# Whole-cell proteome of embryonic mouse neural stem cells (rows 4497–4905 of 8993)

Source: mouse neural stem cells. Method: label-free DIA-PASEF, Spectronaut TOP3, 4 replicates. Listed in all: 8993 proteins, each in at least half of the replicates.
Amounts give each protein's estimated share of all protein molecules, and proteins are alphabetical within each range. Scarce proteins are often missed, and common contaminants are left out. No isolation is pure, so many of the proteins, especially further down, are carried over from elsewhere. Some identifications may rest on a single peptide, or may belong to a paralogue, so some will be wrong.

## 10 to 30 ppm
* Aagab
* Abhd10
* Abhd16a
* Abl1
* Abl2
* Acadsb
* Acsbg1
* Acss2
* Actr8
* Afg3l1
* Aida
* Akap13
* Akr1b8
* Amdhd2
* Anapc10
* Ankib1
* Ankzf1
* Anxa4
* Ap3b2
* Ap3s2
* Apba2
* Apba3
* Apc
* Arb2a
* Arfgef1
* Arid1b
* Armc1
* Armc6
* Armcx3
* As3mt
* Atad5
* Ate1
* Atg16l1
* Atr
* Bag4
* Bcat2
* Bcl10
* Bcl7c
* Bcl9l
* Bid
* Blm
* Cactin
* Cacul1
* Camlg
* Cbx8
* Ccdc117
* Ccdc50
* Cd93
* Cdca3
* Cend1
* Cep152
* Cers5
* Cers6
* Cfap418
* Ciao3
* Cisd3
* Clip3
* Clptm1l
* Cmss1
* Cnih1
* Cnot6
* Cnst
* Cog1
* Col18a1
* Coq4
* Crppa
* Crym
* Cstb
* Ctdsp1
* Ctu2
* Cyhr1
* Dapk3
* Dcaf13
* Dda1
* Dennd11
* Dennd4c
* Dgcr6
* Dip2a
* Dmwd
* Dnaaf2
* Dnajc24
* Dnajc3
* Dock6
* Dpagt1
* Dpp8
* Drosha
* Dusp12
* Dxo
* Ech1
* Edem3
* Ehbp1
* Eif1a
* Emb
* Emg1
* Emsy
* Eri1
* Esam
* Ess2
* Esyt1
* Fahd2a
* Fam118b
* Fam136a
* Fam168a
* Fam168b
* Fam171a2
* Fbxo3
* Fbxo45
* Fbxo5
* Fem1c
* Fgfr2
* Fibp
* Fitm2
* Focad
* Fpgs
* Frzb
* Fsaf1
* Fyn
* Fzd1
* Galc
* Galnt16
* Gan
* Gemin6
* Glb1
* Glmp
* Glt8d1
* Gmeb1
* Golga1
* Gps2
* Gpt2
* Gstm7
* Heatr5a
* Henmt1
* Hid1
* Hlcs
* Hltf
* Hs1bp3
* Hspa12b
* Hunk
* Hyal2
* Iah1
* Ift52
* Ift56
* Ift81
* Ift88
* Igfbp2
* Ilvbl
* Imp3
* Impact
* Ing1
* Iqsec1
* Itpk1
* Katnal1
* Kazn
* Kbtbd4
* Kcmf1
* Kctd12
* Klhl11
* Kyat3
* Lama2
* Lancl3
* Lias
* Lnpep
* Lpp
* Lrch1
* Lrrc63
* Lsm10
* Lum
* Lyrm2
* Mageh1
* Magi2
* Man2c1
* Map2k7
* Mapk9
* Marchf6
* Mark1
* Mbd4
* Mboat2
* Mcm3ap
* Med18
* Med29
* Med7
* Mettl2
* Mex3c
* Mfsd2a
* Mgat1
* Micos13
* Midn
* Mkrn2
* Mob3a
* Morc3
* Mphosph10
* Mphosph6
* Mphosph8
* Mpp7
* Mrpl20
* Mrps17
* Mrtfa
* Msl2
* Mtf2
* Mtfr1
* Mthfd2
* Mtmr7
* Myo9b
* Naga
* Ncald
* Ndufaf1
* Ndufaf3
* Nemp1
* Nip7
* Nkiras2
* Nme3
* Nol6
* Nop53
* Npas2
* Npl
* Nr2f6
* Nrp1
* Nt5c3a
* Ntan1
* Nudt16
* Nudt4
* Nudt9
* Nup42
* Odr4
* Ogfod3
* Opa3
* Orc3
* Ormdl1
* Osbpl2
* Osbpl8
* Osbpl9
* Pacsin3
* Pank1
* Pawr
* Pbrm1
* Pcbd1
* Pcyt2
* Pde4dip
* Pdlim5
* Pdlim7
* Pdrg1
* Pdzd8
* Pet117
* Pik3c2a
* Plbd2
* Plgrkt
* Plod2
* Plxnd1
* Pnkd
* Pnpo
* Polr1b
* Polr3h
* Pop7
* Pou3f2
* Ppan
* Pphln1
* Ppm1l
* Ppp1r11
* Ppp1r12c
* Ppp2r2d
* Ppp2r5a
* Prdm16
* Prkag1
* Proser1
* Prr12
* Prrx1
* Psmc3ip
* Ptp4a2
* Q3UE31 – Uncharacterized protein KIAA0930 homolog
* Q5EBG8 – Uncharacterized protein C1orf50 homolog
* Q5XFZ0 – UPF0711 protein C18orf21 homolog
* Q8VCE4 – Uncharacterized protein C9orf40 homolog
* Q8WUR0 – Protein C19orf12 homolog
* R3hcc1l
* Rabgef1
* Rad54l
* Ralgapa1
* Rbfox2
* Rbis
* Rbm7
* Rbms2
* Rcl1
* Rem2
* Rfxank
* Rheb
* Rhpn2
* Rif1
* Rimklb
* Riok1
* Ror2
* Rp2
* rp9
* Rpp14
* Rrp7a
* Rrp8
* Rsl24d1
* Sacs
* Samd1
* Samd4b
* Sass6
* Sbf2
* Scamp1
* Scpep1
* Sec24a
* Selenbp1
* Selenok
* Sema4b
* Senp6
* Sf3b5
* Slc25a25
* Slc31a1
* Slc38a1
* Slc39a7
* Slirp
* Slit2
* Smg5
* Smg9
* Smug1
* Snn
* Snx30
* Spice1
* Sptlc1
* Ssh1
* Stard4
* Stat3
* Stmn2
* Stox2
* Stx17
* Stx6
* Taf1
* Taf5
* Tanc1
* Tango6
* Tbc1d25
* Tbrg1
* Tceal1
* Terf2
* Tex9
* Tfe3
* Tgif2
* Thap12
* Thbs1
* Tiam2
* Timm22
* Timm8b
* Timm9
* Tle1
* Tmbim6
* Tmem132a
* Tmem160
* Tmem179b
* Tmem259
* Tmem35a
* Tmub1
* Tnrc6c
* Tom1l1
* Tor1b
* Tp53bp1
* Tpgs1
* Tpm2
* Trappc1
* Trappc13
* Trim11
* Trim36
* Trim41
* Tsc1
* Tsc2
* Ttbk2
* Ttc14
* Ttc21b
* Ttc9
* Tti1
* Ttl
* Txnrd2
* Tyw3
* Ubac1
* Ube2e3
* Ube2f
* Ubn2
* Ugcg
* Uqcc3
* Uqcc4
* Usp16
* Usp20
* Usp25
* Usp48
* Utp23
* Vamp4
* Vps13c
* Vps18
* Vti1a
* Vwa5a
* Washc1
* Wbp4
* Wdr35
* Wdr91
* Wwp2
* Xpa
* Yeats4
* Yju2
* Zcrb1
* Zfand1
* Zfpl1
* Zkscan1
* Znf516
* Znf608
* Zng1
* Znhit6
* Zzef1